**klhl31 (Kelch-like protein 31) in Danio rerio [Q6Q7X9]**

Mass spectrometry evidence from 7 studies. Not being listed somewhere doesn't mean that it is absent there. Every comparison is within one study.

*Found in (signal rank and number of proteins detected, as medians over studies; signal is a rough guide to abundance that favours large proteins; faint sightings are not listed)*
- larval trunk [no. 370 of 5700 (1 study)]
- embryo [no. 570 of 4600 (2 studies, 480 to 660)]
- larva [no. 550 of 1300 (3 studies, 380 to 1300)]
- ventricle [no. 1500 of 5000 (1 study)]
- atrium [no. 1700 of 5300 (1 study)]